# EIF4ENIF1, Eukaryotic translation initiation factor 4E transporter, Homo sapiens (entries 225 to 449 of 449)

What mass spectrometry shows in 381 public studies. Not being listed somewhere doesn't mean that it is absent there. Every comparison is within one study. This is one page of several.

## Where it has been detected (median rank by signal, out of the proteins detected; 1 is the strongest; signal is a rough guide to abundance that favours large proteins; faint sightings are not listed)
- colon organoids	#5100 of 7500 (1 study)
- DLD-1 cells	#5900 of 9300 (2 studies, 5500 to 6200)
- HT-29 cells	#5600 of 8300 (4 studies, 2100 to 6400)
- PC-3 cells	#5900 of 9000 (1 study)
- ovarian tumor	#5600 of 8100 (2 studies, 5100 to 6200)
- NCI-H660 cells	#6100 of 9500 (1 study)
- colorectal tumor	#6800 of 10000 (1 study)

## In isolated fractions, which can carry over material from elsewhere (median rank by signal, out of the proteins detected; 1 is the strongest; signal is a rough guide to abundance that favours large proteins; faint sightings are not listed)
- HEK293T cells, SEC61b-positive ER membrane vesicles	#460 of 1700 (1 study)
- Huh7 cells, cytoplasm	#1600 of 5700 (1 study)
- fibroblasts, organelles (Homo sapiens with Murine respirovirus)	#1900 of 6700 (1 study)
- fibroblasts, cytosol	#1800 of 6100 (1 study)

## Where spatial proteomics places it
- nucleus	U2OS cells, NCI-H1975 cells

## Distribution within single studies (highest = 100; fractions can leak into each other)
- haematopoietic and lymphoid cancer cell lines 100, bone cancer cell lines 64, kidney cancer cell lines 57, endometrium cancer cell lines 54, down to thyroid cancer cells 21
- embryoid bodies 100, induced pluripotent stem cells 67, foreskin fibroblasts 48
- SET-2 cells 100, SD-1 cells 62, KG-1 cells 59, THP-1 cells 50, down to MM6 cells 25
- COR-L24 cells 100, TT cells 29, KYSE-270 cells 11, SU.86.86 cells 11
- NCI-H1975 cells 100, MCF7 cells 94, NCI-H2030 cells 87, Jurkat cells 84, down to SK-MEL-2 cells 30
- MIA PaCa-2 cells 100, PANC-1 cells 79, SW1990 cells 62, HPAC cells 56, down to Panc 10.05 cells 3
- fractions of HEK293T cells: SEC61b-positive ER membrane vesicles 100, microsomes 37, whole 21

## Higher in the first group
- brain microvessels isolated from post-mortem human cortex | development group (neonates and infants) vs children and adults | 3.2× (n=10)
- embryoid bodies differentiated from human hi12 iPSCs vs human hi12 induced pluripotent stem cells | embryoid bodies vs iPSCs | 1.5× (n=3)
- urea-soluble insoluble fraction of human HEK293 cells transfected with huntingtin exon 1 constructs | Httex1 72Q vs Httex1 16Q | 60× (n=3)
- urea-soluble insoluble fraction of human HEK293 cells transfected with huntingtin exon 1 constructs | Httex1 72Q-GFP vs GFP alone | 31× (n=3)
- H9 human embryonic stem cells differentiating into induced neurons by NGN2 induction | day 6 vs day 0 of neuronal differentiation | 1.4× (n=2)
- H9 human embryonic stem cells differentiating into induced neurons by NGN2 induction | day 12 vs day 0 of neuronal differentiation | 1.3× (n=2)
- human induced pluripotent stem cells 201B7 vs human dermal fibroblasts HDF1388 in culture | iPSC 201B7 vs parental dermal fibroblasts | 1.5× (n=3)
- human induced pluripotent stem cells differentiated into keratinocytes in culture | passage 0 vs day 17 of differentiation | 1.5× (n=5)
- human MKL-1 Merkel cell carcinoma cells | TA shRNA knockdown vs wild type (10 days) | 1.7× (n=3)
- human PaTu-8902 pancreatic cancer cells | 5 uM brequinar (7 days) vs DMSO | 1.9× (n=3)
- human induced pluripotent stem cell-derived retinal pigment epithelium monolayers | 48 h after enzymatic dissociation vs undissociated monolayer | 1.3× (n=3)

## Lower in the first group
- human 22Rv1 prostate cancer cells | PeS-9 (4 µM, 48 h) vs DMSO vehicle | 2.6× (n=3)
- human oocytes and preimplantation embryos from clinically discarded material | 2-cell embryo vs germinal vesicle oocyte | 3.7× (n=2)
- human A1847 ovarian cancer cells | thalidomide-degrader-resistant vs parental | 2.4× (n=4)
- human A549-ACE2 cells | SARS-CoV-2 infection (24 h) vs mock | 2× (n=4)
- brain organoids derived from human induced pluripotent stem cells | prototypic OROV BeAn infection vs mock | 2.5× (n=3)
- brain organoids derived from human induced pluripotent stem cells | novel reassortant OROV infection vs mock | 3.3× (n=3)
- 10-week cortical organoids differentiated from human induced pluripotent stem cells vs human induced pluripotent stem cells (UCLiOO017-A-1 line) | cortical organoids (BrainPhys medium) vs undifferentiated iPSCs | 2.3× (n=3)
- patient-derived GNS166 glioma stem cells cultured as adherent neural stem cell cultures | 5 µM FRB44 vs untreated | 1.8× (n=4)
- patient-derived GNS166 glioma stem cells cultured as adherent neural stem cell cultures | 5 µM FRB56 vs untreated | 2× (n=4)
- human HEK293T cells | MG132 vs DMSO in cysteine-free medium | 1.7× (n=4)
- induced hepatocytes differentiated from human iPSCs in culture vs human induced pluripotent stem cells | induced hepatocytes vs iPSCs, both control | 1.8× (n=5)
- day-12 induced neurons derived from human H9 embryonic stem cells | ATG12 knockout vs wild type | 1.3× (n=3)
- human iPSC-derived cardiomyocytes | day 60 vs day 5 of maturation, wild type | 10× (n=3)
- human KOLF2.1J iPSCs differentiated into neurons in culture | day 7 of neuronal differentiation vs undifferentiated iPSCs | 1.6× (n=5)
- human KOLF2.1J iPSCs differentiated into neurons in culture | day 10 of neuronal differentiation vs undifferentiated iPSCs | 1.6× (n=5)
- human KOLF2.1J iPSCs differentiated into neurons in culture | day 14 of neuronal differentiation vs undifferentiated iPSCs | 2.1× (n=5)
- human KOLF2.1J iPSCs differentiated into neurons in culture | day 21 of neuronal differentiation vs undifferentiated iPSCs | 2.2× (n=5)
- human KOLF2.1J iPSCs differentiated into neurons in culture | day 28 of neuronal differentiation vs undifferentiated iPSCs | 1.9× (n=5)
- human Ff-I01 iPSCs differentiated into hepatocyte-like cells in 2D culture | day 4 of differentiation vs day 0 iPSCs | 1.4× (n=2)
- human Ff-I01 iPSCs differentiated into hepatocyte-like cells in 2D culture | day 7 of differentiation vs day 0 iPSCs | 2× (n=3)
- human Ff-I01 iPSCs differentiated into hepatocyte-like cells in 2D culture | day 9 of differentiation vs day 0 iPSCs | 1.4× (n=3)
- human Ff-I01 iPSCs differentiated into hepatocyte-like cells in 2D culture | day 13 of differentiation vs day 0 iPSCs | 1.4× (n=3); this study has 2 more such comparisons
- human K029A melanoma cells | chronic BRAF-inhibitor resistant vs parental, both DMSO-treated | 1.7× (n=3)
- human LM3 hepatocellular carcinoma cells | MALAT1 knockdown vs negative control | quantified only in control (n=3)
- human LNCaP cells | compound T (48 h) vs DMSO | 2× (n=3)
- human MDA-MB-231 triple-negative breast cancer cells | radioresistant vs parental (radiosensitive) | 4× (n=3)
- primary human myotubes differentiated in culture from skeletal muscle myoblasts in serum-free medium | day 10 vs day 1 of differentiation, without IGF1 | quantified only in -IGF1 day 1 (n=4)
- human NB1 neuroblastoma cells | ALKAL2 with lorlatinib vs ALKAL2 alone, 24 h | 1.4× (n=2)
- human PANC-1 pancreatic cancer cells | PRLX-93936 (500 nM, 10 h) vs DMSO | 1.6× (n=3)
- pancreatic cells differentiated in vitro from human embryonic stem cell line HUES8 | day 59 duct-like organoids vs day 13 pancreatic progenitors | 1.3× (n=3)
- human PaTu-8988T pancreatic cancer cells | 5 uM brequinar (24 h) vs DMSO | 1.3× (n=3)
- human RC-K8 lymphoma cell clones | ZNF217 knockout vs wild type | 1.9× (n=4)
- human ReNcell neural stem cells differentiated into neurons | day 18 vs day 0 of neuronal induction, 2D culture | 1.5× (n=2)
- in vitro differentiated human SGBS adipocytes | 10 µM TBBPA vs DMSO (8 days) | 1.6× (n=4)
- human SW620 colorectal adenocarcinoma cells vs human SW480 colorectal adenocarcinoma cells | SW620 vs SW480 cells | 1.5× (n=3)
- human THP-1 cells | Semliki Forest virus infection vs mock | 2.4× (n=4)
- PMA-differentiated human THP-1 macrophages vs human THP-1 cells | PMA-differentiated M0 macrophages vs undifferentiated THP-1 monocytes | 1.8× (n=3)
- human U937 promonocytic cells | DON plus prostratin vs untreated | 1.3× (n=3)

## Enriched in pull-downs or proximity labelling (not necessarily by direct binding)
- streptavidin pull-downs of biotinylated proteins from human cells with doxycycline-inducible TurboID fusions | RAF1 catalytic domain-TurboID vs GFP-TurboID, both amino acid starved for 30 min | 2.3× (n=3)
- anti-HA pull-downs from human cultured cells arrested in mitosis with nocodazole and treated with BI-2536 | PLK1-3HA pull-down vs control pull-down | quantified only in PLK1-3HA (n=6)
- BioID proximity-labeling pull-downs from human Flp-In T-REx 293 cells | BirA-ADAR1 p150 vs BirA-GFP, untreated | 4.6× (n=3)
- BioID proximity-labeling pull-downs from human Flp-In T-REx 293 cells | BirA-ADAR1 p150 vs BirA-GFP, both interferon alpha 2a treated | 5.1× (n=3)
- BioID proximity-labeling pull-downs from human Flp-In T-REx 293 cells | BirA-ADAR1 p150 vs BirA-GFP, both poly(I:C) treated | 4.4× (n=3)
- BioID proximity-labeling pull-downs from human Flp-In T-REx 293 cells | BirA-ADAR1 p150 EAA mutant vs BirA-GFP, both interferon alpha 2a treated | 3.9× (n=3)
- BioID proximity-labeling pull-downs from human Flp-In T-REx 293 cells | BirA-ADAR1 p150 EAA mutant vs BirA-GFP, both poly(I:C) treated | 2.7× (n=3)
- lncRNA RAP-MS pull-downs from human foreskin fibroblasts lytically infected with HCMV Toledo | RNA1.2 sense probe vs antisense probe | quantified only in RNA1.2 sense (n=2)
- lncRNA RAP-MS pull-downs from human foreskin fibroblasts lytically infected with HCMV Toledo | RNA4.9 sense probe vs antisense probe | quantified only in RNA4.9 sense (n=2)
- streptavidin pull-downs of biotinylated proteins from human HCT116 cells expressing endogenous miniTurbo fusions | TOM20-miniTurbo BioID vs CPT1A-miniTurbo BioID control | 8.3× (n=2)
- streptavidin pull-downs of biotinylated proteins from human HEK293 Flp-In T-REx cells carrying BirA*-FLAG-HDLBP | BirA*-FLAG-HDLBP induced (doxycycline) vs uninduced, both with biotin | quantified only in HDLBP BioID (n=2)
- streptavidin pull-downs of APEX2-labelled proteins from human HEK293 cells expressing APEX2-fused constructs | wild-type TTP-APEX2 pull-down vs GFP-APEX2 pull-down | 5.3× (n=3)
- anti-GFP pull-downs from human HEK293-derived cells | TTC33-EGFP pull-down vs non-tagged control | 2.7× (n=3)
- streptavidin pull-downs of biotinylated proteins from human HEK293T cells | N-terminal BirA-PAX3-FOXO1 proximity labelling vs BirA alone | 2.5× (n=4)
- streptavidin pull-downs of biotinylated proteins from human HEK293T cells | C-terminal BirA-PAX3-FOXO1 proximity labelling vs BirA alone | 3.2× (n=4)
- human 293T cells | organic solvent extraction of cross-linked nucleic acid-protein complexes vs total cell lysate | 7.9× (n=3)
- streptavidin pull-downs of biotinylated proteins from human HEK293T cells expressing BioID-Myc constructs | BioID-Myc-EYA4 pull-down vs BioID-Myc alone | 4× (n=4)
- streptavidin pull-downs from human 293T cells expressing TurboID | TurboID-FOXN4 pull-down vs TurboID alone | quantified only in FOXN4 bait (n=3)
- BioID streptavidin pull-downs from human HEK293T cells | TRMT112-BirA* pull-down vs BirA* alone | 4.5× (n=5)
- BioID streptavidin pull-downs from human HEK293T cells | TRMT112-BirA* pull-down vs eGFP-BirA* | 3× (n=5)
- streptavidin pull-downs of APEX2-labelled proteins from doxycycline-induced human HEK293T cells expressing APEX2 fusion constructs | wild-type TTP-APEX2 pull-down vs GFP-APEX2 control | 5.4× (n=3)
- streptavidin pull-downs of APEX2-labelled proteins from human HEK293T cells expressing APEX2 fusion constructs | wild-type ZFP36L1-APEX2 pull-down vs GFP-APEX2 control | 2.7× (n=3)
- GFP-Trap pull-downs from human hTERT-RPE1 cells stably expressing GFP-WDFY2 vs GFP-Trap pull-downs from human hTERT-RPE1 cells stably expressing GFP | GFP-WDFY2 pull-down vs GFP alone | quantified only in GFP-WDFY2 (n=3)
- anti-GFP pull-downs from human iPSC-derived neurons | wild-type FUS-eGFP pull-down vs untargeted control pull-down | quantified only in FUS WT (n=3)
- immunoprecipitates from human JJN3 myeloma cells | anti-DCAF1 pull-down vs IgG pull-down, VPR08 (150)-treated cells | 3.9× (n=3)
- immunoprecipitates from human JJN3 myeloma cells | anti-DCAF1 pull-down vs IgG pull-down, VPR08 (300)-treated cells | 5.1× (n=3)
- StcE E447D mucin pull-downs from human K562 leukemia cell lysate vs human K562 leukemia cell lysate | StcE E447D pull-down vs unenriched lysate | 8.6× (n=3)
- streptavidin pull-downs of biotinylated proteins from human MRC-5/hTERT lung fibroblasts expressing TurboID fusions | TYK2-TurboID vs TurboID-GFP-NES, no IFN-α2 | 24× (n=3)
- streptavidin pull-downs of biotinylated proteins from human MRC-5/hTERT lung fibroblasts expressing TurboID fusions | TYK2-TurboID vs TurboID-GFP-NES, both with IFN-α2 for 20 min | 41× (n=3)
- streptavidin pull-downs of biotinylated proteins from human MRC-5/hTERT lung fibroblasts expressing TurboID fusions | TYK2-TurboID vs TurboID-GFP-NES, both with IFN-α2 for 120 min | 43× (n=3)
- streptavidin pull-downs of biotinylated proteins from human RKO cells expressing TurboID-TRIM52 vs streptavidin pull-downs of biotinylated proteins from human RKO cells expressing TurboID-EGFP | TurboID-TRIM52 pull-down vs TurboID-EGFP pull-down, both untreated | quantified only in TRIM52 untreated (n=3)
- nucleic acid affinity pull-downs from lysates of human THP-1 cells | 5' cap0 dsRNA vs 5' hydroxyl dsRNA | quantified only in dsRNA-CAP0 (n=4)
- streptavidin pull-downs of biotinylated proteins from human U87-MG cells expressing doxycycline-induced MX2 constructs with TurboID | MX2-TurboID fusion vs TurboID released from MX2 (T2A control), no interferon | 6.8× (n=4)
- streptavidin pull-downs of biotinylated proteins from human U87-MG cells expressing doxycycline-induced MX2 constructs with TurboID | MX2-TurboID fusion vs TurboID released from MX2 (T2A control), both infected with HSV-1 | 6.2× (n=4)

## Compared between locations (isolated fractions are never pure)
- Homo sapiens | fibroblasts vs iPSCs | 1.4× lower (n=3)
- human HEK293T cells expressing cleavable epitope-tagged SEC61b | microsomes vs cell lysate | 1.7× higher (n=3)
- Homo sapiens | HT-29 cells vs iPSCs | 1.4× lower (n=3)
- human neural stem cells | nucleus vs cytosol | 1.8× lower (n=4)
- Homo sapiens | PC3 vs 22RV1 cells, both vehicle controls in full medium | 2.4× lower (n=2)

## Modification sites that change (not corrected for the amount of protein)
- K54 acetylation (Q9NRA8): human HAP1 cells | MS-275 (3 µM, 24 h) vs untreated | 1.4× lower (n=3)
- K758 acetylation (Q9NRA8): human HAP1 cells | catalytically inactive HDAC2 transgene vs wild type | 1.5× lower (n=3)
- K758 acetylation (Q9NRA8): human HAP1 cells | HDAC3 knockout with catalytically inactive HDAC3 vs wild type | 1.4× higher (n=3)
- S115 phosphorylation (Q9NRA8): human BL-2 Burkitt lymphoma cells | 30 min anti-IgM stimulation vs unstimulated, both with DMSO solvent | 1.8× lower (n=2)
- S115 phosphorylation (Q9NRA8): human cardiac myocytes (HCM) in culture | 10% serum (10 min) vs untreated | 2.9× higher (n=4)
- S115 phosphorylation (Q9NRA8): human DLD-1 cells | 10% serum (10 min) vs untreated | 1.6× lower (n=4)
- S115 phosphorylation (Q9NRA8): human HaCaT cells | 10% serum (10 min) vs untreated | 2× lower (n=4)
- S115 phosphorylation (Q9NRA8): human MIA PaCa-2 pancreatic cancer cells | MRTX1257 (24 h) vs DMSO | 1.8× lower (n=4)
- S115 phosphorylation (Q9NRA8): human PANC-1 pancreatic carcinoma cells | vvDD-IL2 vaccinia virus infection vs mock | 2× lower (n=4)
- S115 phosphorylation (Q9NRA8): human retinal pigment epithelial cells | USP7 inhibitor (2 h) vs untreated | 1.5× higher (n=3)
- S115 phosphorylation (Q9NRA8): human retinal pigment epithelial cells | USP7 inhibitor (4 h) vs untreated | 1.5× higher (n=2)
- S115 phosphorylation (Q9NRA8): human retinal pigment epithelial cells | okadaic acid vs untreated | 3.4× higher (n=3)
- S115 phosphorylation (Q9NRA8): human SW-480 colorectal adenocarcinoma cells | LB-100 (4 µM, 12 h) vs untreated | 2× higher (n=4)
- S136 phosphorylation (Q9NRA8): human NCI-H358 lung cancer cells | MRTX1257 (72 h) vs DMSO | 1.3× higher (n=4)
- S136 phosphorylation (Q9NRA8): human PANC-1 pancreatic carcinoma cells | vvDD-IL2 vaccinia virus infection vs mock | 1.4× lower (n=4)
- S136 phosphorylation (Q9NRA8): human pluripotent stem cells differentiating into cerebral organoids | 8 days vs 0 min of differentiation | 1.4× higher (n=4)
- S138 phosphorylation (Q9NRA8): human NCI-H358 lung cancer cells | MRTX1257 (72 h) vs DMSO | 1.3× higher (n=4)
- S138 phosphorylation (Q9NRA8): human PANC-1 pancreatic carcinoma cells | vvDD-IL2 vaccinia virus infection vs mock | 1.5× lower (n=4)
- S138 phosphorylation (Q9NRA8): human retinal pigment epithelial cells | USP7 inhibitor (2 h) vs untreated | 1.4× higher (n=3)
- S138 phosphorylation (Q9NRA8): human retinal pigment epithelial cells | okadaic acid vs untreated | 2.3× higher (n=3)
- S138 phosphorylation (Q9NRA8): human RPE1 epithelial cells | DYRK1B-SFB overexpression (doxycycline, 36 h) vs DYRK1B control line | 1.9× higher (n=2)
- S138 phosphorylation (Q9NRA8): human pluripotent stem cells differentiating into cerebral organoids | 8 days vs 0 min of differentiation | 1.4× higher (n=4)
- S144 phosphorylation (Q9NRA8): human retinal pigment epithelial cells | USP7 inhibitor (4 h) vs untreated | 1.3× higher (n=2)
- S144 phosphorylation (Q9NRA8): human retinal pigment epithelial cells | okadaic acid vs untreated | 1.6× higher (n=3)
- S213 phosphorylation (Q9NRA8): washed blood platelets from healthy adult volunteers | CRP-XL (10 µg/ml, 5 min) vs resting | 2.4× higher (n=5)
- S301 phosphorylation (Q9NRA8): human HCT116 cells | Salmonella infection (30 min) vs uninfected | 1.7× higher (n=3)
- S301 phosphorylation (Q9NRA8): human HCT116 cells | Salmonella infection for 2 h vs 30 min | 1.6× lower (n=3)
- S301 phosphorylation (Q9NRA8): human OVCAR5 ovarian cancer cells | cisplatin for 24 h vs untreated, V5-CT45 cells | quantified only in CT45 untreated (n=4)
- S342 phosphorylation (Q9NRA8): human ML-1 cells | 10% serum (10 min) vs untreated | 5.4× higher (n=4)
- S342 phosphorylation (Q9NRA8): human retinal pigment epithelial cells | USP7 inhibitor (4 h) vs untreated | 1.8× lower (n=2)
- S342 phosphorylation (Q9NRA8): human RPE1 epithelial cells | DYRK1B-SFB overexpression (doxycycline, 36 h) vs DYRK1B control line | 2.8× lower (n=2)
- S345 phosphorylation (Q9NRA8): human Jurkat T cells | activation for 6 h vs unstimulated | 2× lower (n=3)
- S345 phosphorylation (Q9NRA8): human Jurkat T cells | activation for 18 h vs unstimulated | 2.1× higher (n=3)
- S345 phosphorylation (Q9NRA8): human RPE1 epithelial cells | DYRK1B-SFB overexpression (doxycycline, 36 h) vs DYRK1B control line | 1.5× higher (n=2)
- S345 phosphorylation (Q9NRA8): human skin-derived mast cells cultured from skin | SCF (8 min) vs untreated | 1.6× lower (n=3)
- S345 phosphorylation (Q9NRA8): human skin-derived mast cells cultured from skin | SCF (30 min) vs untreated | 1.7× lower (n=3)
- S345 phosphorylation (Q9NRA8): human skin-derived mast cells cultured from foreskin tissue | SCF (8 min) vs untreated | 1.6× lower (n=3)
- S345 phosphorylation (Q9NRA8): human skin-derived mast cells cultured from foreskin tissue | SCF (30 min) vs untreated | 1.7× lower (n=3)
- S353 phosphorylation (Q9NRA8): human DLD-1 cells | 10% serum (10 min) vs untreated | 5.2× higher (n=4)
- S353 phosphorylation (Q9NRA8): human hepatocellular carcinoma cells, phosphopeptide-enriched | glucagon vs vehicle | 1.9× higher (n=4)
- S356 phosphorylation (Q9NRA8): human OVCAR5 ovarian cancer cells | cisplatin for 24 h vs untreated, V5-CT45 cells | quantified only in CT45 cisplatin 24h (n=4)
- S374 phosphorylation (Q9NRA8): human BT-474 cells | 10% serum (10 min) vs untreated | 2× higher (n=4)
- S374 phosphorylation (Q9NRA8): human cardiac myocytes (HCM) in culture | 10% serum (10 min) vs untreated | 18× higher (n=4)
- S374 phosphorylation (Q9NRA8): human DLD-1 cells | 10% serum (10 min) vs untreated | 5× higher (n=4)
- S374 phosphorylation (Q9NRA8): human NCI-H358 lung cancer cells | MRTX1257 (24 h) vs DMSO | 1.4× lower (n=4)
- S374 phosphorylation (Q9NRA8): human WM239a melanoma cells stably expressing BRAF V600E | trametinib (1 µM, 2 h) vs DMSO | 2.9× lower (n=4)
- S417 phosphorylation (Q9NRA8): human PANC-1 pancreatic carcinoma cells | vvDD-IL2 vaccinia virus infection vs mock | 2.2× higher (n=4)
- S5 phosphorylation (Q9NRA8): washed blood platelets from healthy adult volunteers | CRP-XL (10 µg/ml, 5 min) vs resting | 2.5× higher (n=5)
- S5 phosphorylation (Q9NRA8): human OVCAR5 ovarian cancer cells | cisplatin for 24 h vs untreated, V5 control cells | 2.4× lower (n=4)
- S5 phosphorylation (Q9NRA8): human OVCAR5 ovarian cancer cells | cisplatin for 24 h vs untreated, V5-CT45 cells | 2.6× lower (n=4)
- S5 phosphorylation (Q9NRA8): human retinal pigment epithelial cells | okadaic acid vs untreated | 1.4× higher (n=3)
- S513 phosphorylation (Q9NRA8): human BL-2 Burkitt lymphoma cells | 30 min anti-IgM stimulation vs unstimulated, both with DMSO solvent | 1.8× higher (n=2)
- S513 phosphorylation (Q9NRA8): human BT-474 cells | 10% serum (10 min) vs untreated | 2.4× higher (n=4)
- S513 phosphorylation (Q9NRA8): human cardiac myocytes (HCM) in culture | 10% serum (10 min) vs untreated | 3.5× higher (n=4)
- S513 phosphorylation (Q9NRA8): human DLD-1 cells | 10% serum (10 min) vs untreated | 2.1× higher (n=4)
- S513 phosphorylation (Q9NRA8): human HCT116 cells | Salmonella infection (30 min) vs uninfected | 2.2× higher (n=3)
- S513 phosphorylation (Q9NRA8): human ML-1 cells | 10% serum (10 min) vs untreated | 2× higher (n=4)
- S564 phosphorylation (Q9NRA8): human A549-ACE2 cells | SARS-CoV-2 infection (24 h) vs mock | 1.6× lower (n=3)
- S564 phosphorylation (Q9NRA8): human Jurkat T cells | activation for 18 h vs unstimulated | 1.8× lower (n=3)
- S564 phosphorylation (Q9NRA8): human MM.1S multiple myeloma cells | z-VAD-FMK added to carfilzomib vs carfilzomib alone | 2× lower (n=3)
- S564 phosphorylation (Q9NRA8): human RC-K8 lymphoma cell clones | ZNF217 knockout vs wild type | 1.8× lower (n=4)
- S564 phosphorylation (Q9NRA8): human RPE1 epithelial cells | DYRK1B-SFB overexpression (doxycycline, 36 h) vs DYRK1B control line | 1.7× higher (n=2)
- S564 phosphorylation (Q9NRA8): human RPE-1 retinal pigment epithelial cells | DYRK1A(WT)-SFB overexpression vs parental | 1.4× higher (n=4)
- S564 phosphorylation (Q9NRA8): human RPE-1 retinal pigment epithelial cells | kinase-dead DYRK1A(K188R)-SFB vs wild-type DYRK1A-SFB overexpression | 1.4× lower (n=4)
- S564 phosphorylation (Q9NRA8): human U251 glioblastoma cells | 10 µM ALGERNON (72 h) vs untreated | 1.7× lower (n=4)
- S577 phosphorylation (Q9NRA8): human retinal pigment epithelial cells | USP7 inhibitor (4 h) vs untreated | 1.6× higher (n=2)
- S577 phosphorylation (Q9NRA8): human retinal pigment epithelial cells | okadaic acid vs untreated | 1.9× higher (n=3)
- S577 phosphorylation (Q9NRA8): human RPE1 epithelial cells | DYRK1B-SFB overexpression (doxycycline, 36 h) vs DYRK1B control line | 7.1× higher (n=2)
- S577 phosphorylation (Q9NRA8): human RPE-1 retinal pigment epithelial cells | DYRK1A(WT)-SFB overexpression vs parental | 7.3× higher (n=4)
- S577 phosphorylation (Q9NRA8): human RPE-1 retinal pigment epithelial cells | kinase-dead DYRK1A(K188R)-SFB vs wild-type DYRK1A-SFB overexpression | 5.3× lower (n=4)
- S577 phosphorylation (Q9NRA8): human pluripotent stem cells differentiating into cerebral organoids | 4 days vs 0 min of differentiation | 1.6× higher (n=4)
- S577 phosphorylation (Q9NRA8): human pluripotent stem cells differentiating into cerebral organoids | 8 days vs 0 min of differentiation | 1.8× higher (n=4)
- S587 phosphorylation (Q9NRA8): human cardiac myocytes (HCM) in culture | 10% serum (10 min) vs untreated | 1.5× lower (n=4)
- S587 phosphorylation (Q9NRA8): human HaCaT cells | 10% serum (10 min) vs untreated | 1.5× lower (n=4)
- S587 phosphorylation (Q9NRA8): human ML-1 cells | 10% serum (10 min) vs untreated | 1.6× lower (n=4)
- S587 phosphorylation (Q9NRA8): human OVCAR5 ovarian cancer cells | cisplatin for 24 h vs untreated, V5 control cells | 2.4× lower (n=4)
- S587 phosphorylation (Q9NRA8): human pancreatic islets from an organ donor | GLP-1 (100 nM) vs buffer with 10 mM glucose | 4.1× lower (n=4)
- S587 phosphorylation (Q9NRA8): human U251 glioblastoma cells | 10 µM L41 (72 h) vs untreated | 2.4× lower (n=4)
- S587 phosphorylation (Q9NRA8): human U251 glioblastoma cells | 10 µM ALGERNON (72 h) vs untreated | 1.9× lower (n=4)
- S670 phosphorylation (Q9NRA8): human 59M ovarian cancer cells | CT45 siRNA vs control siRNA, carboplatin | 1.5× lower (n=4)
- S670 phosphorylation (Q9NRA8): human skin-derived mast cells cultured from skin | SCF (8 min) vs untreated | 2.2× lower (n=3)
- S670 phosphorylation (Q9NRA8): human skin-derived mast cells cultured from skin | SCF (30 min) vs untreated | 2.4× lower (n=3)
- S670 phosphorylation (Q9NRA8): human skin-derived mast cells cultured from foreskin tissue | SCF (8 min) vs untreated | 2.2× lower (n=3)
- S670 phosphorylation (Q9NRA8): human skin-derived mast cells cultured from foreskin tissue | SCF (30 min) vs untreated | 2.4× lower (n=3)
- S670 phosphorylation (Q9NRA8): human pluripotent stem cells differentiating into cerebral organoids | 4 days vs 0 min of differentiation | 1.5× higher (n=4)
- S670 phosphorylation (Q9NRA8): human pluripotent stem cells differentiating into cerebral organoids | 8 days vs 0 min of differentiation | 1.7× higher (n=4)
- S670 phosphorylation (Q9NRA8): human U251 glioblastoma cells | 10 µM L41 (72 h) vs untreated | 2.5× lower (n=4)
- S670 phosphorylation (Q9NRA8): human U251 glioblastoma cells | 10 µM ALGERNON (72 h) vs untreated | 2.4× lower (n=4)
- S681 phosphorylation (Q9NRA8): human cardiac myocytes (HCM) in culture | 10% serum (10 min) vs untreated | 1.9× lower (n=4)
- S681 phosphorylation (Q9NRA8): human DLD-1 cells | 10% serum (10 min) vs untreated | 1.7× lower (n=4)
- S693 phosphorylation (Q9NRA8): human BT-474 cells | 10% serum (10 min) vs untreated | 1.7× higher (n=4)
- S693 phosphorylation (Q9NRA8): human DLD-1 cells | 10% serum (10 min) vs untreated | 3.7× higher (n=4)
- S751 phosphorylation (Q9NRA8): washed blood platelets from healthy adult volunteers | CRP-XL (10 µg/ml, 5 min) vs resting | 1.4× lower (n=5)
- S77 phosphorylation (Q9NRA8): human retinal pigment epithelial cells | USP7 inhibitor (4 h) vs untreated | 1.6× lower (n=2)
- S77 phosphorylation (Q9NRA8): human retinal pigment epithelial cells | okadaic acid vs untreated | 1.7× lower (n=3)
- S77 phosphorylation (Q9NRA8): human RPE1 epithelial cells | DYRK1B-SFB overexpression (doxycycline, 36 h) vs DYRK1B control line | 1.6× lower (n=2)
- S78 phosphorylation (Q9NRA8): human DLD-1 cells | 10% serum (10 min) vs untreated | 1.8× lower (n=4)
- S78 phosphorylation (Q9NRA8): human retinal pigment epithelial cells | okadaic acid vs untreated | 1.4× lower (n=3)
- S78 phosphorylation (Q9NRA8): human RPE1 epithelial cells | DYRK1B-SFB overexpression (doxycycline, 36 h) vs DYRK1B control line | 3.6× lower (n=2)
- S78 phosphorylation (Q9NRA8): human pluripotent stem cells differentiating into cerebral organoids | 8 days vs 0 min of differentiation | 2× higher (n=4)
- S93 phosphorylation (Q9NRA8): human BL-2 Burkitt lymphoma cells | 30 min anti-IgM stimulation vs unstimulated, both with DMSO solvent | 1.5× higher (n=2)
- S946 phosphorylation (Q9NRA8): human ML-1 cells | 10% serum (10 min) vs untreated | 64× higher (n=4)
- S951 phosphorylation (Q9NRA8): washed blood platelets from healthy adult volunteers | CRP-XL (10 µg/ml, 5 min) vs resting | 1.4× lower (n=5)
- S977 phosphorylation (Q9NRA8): human cardiac myocytes (HCM) in culture | 10% serum (10 min) vs untreated | 3.1× lower (n=4)
- T455 phosphorylation (Q9NRA8): human DLD-1 cells | 10% serum (10 min) vs untreated | 1.6× lower (n=4)
- T455 phosphorylation (Q9NRA8): human HaCaT cells | 10% serum (10 min) vs untreated | 1.9× lower (n=4)
- T455 phosphorylation (Q9NRA8): human ML-1 cells | 10% serum (10 min) vs untreated | 3.6× lower (n=4)
- T668 phosphorylation (Q9NRA8): human Jurkat T cells | activation for 6 h vs unstimulated | 1.9× lower (n=3)
- T769 phosphorylation (Q9NRA8): human BT-474 cells | 10% serum (10 min) vs untreated | 1.6× lower (n=4)
- T769 phosphorylation (Q9NRA8): human cardiac myocytes (HCM) in culture | 10% serum (10 min) vs untreated | 18× lower (n=4)
- T769 phosphorylation (Q9NRA8): human DLD-1 cells | 10% serum (10 min) vs untreated | 3× lower (n=4)
- T769 phosphorylation (Q9NRA8): human HaCaT cells | 10% serum (10 min) vs untreated | 2.9× lower (n=4)
- T769 phosphorylation (Q9NRA8): human ML-1 cells | 10% serum (10 min) vs untreated | 1.9× lower (n=4)
- T792 phosphorylation (Q9NRA8): human RPE1 epithelial cells | DYRK1B-SFB overexpression (doxycycline, 36 h) vs DYRK1B control line | 2.1× higher (n=2)
- T891 phosphorylation (Q9NRA8): human DLD-1 cells | 10% serum (10 min) vs untreated | 2.5× lower (n=4)
- T891 phosphorylation (Q9NRA8): human HaCaT cells | 10% serum (10 min) vs untreated | 3.4× lower (n=4)
- T891 phosphorylation (Q9NRA8): human ML-1 cells | 10% serum (10 min) vs untreated | 1.9× lower (n=4)
- Y214 phosphorylation (Q9NRA8): washed blood platelets from healthy adult volunteers | CRP-XL (10 µg/ml, 5 min) vs resting | 2.2× higher (n=5)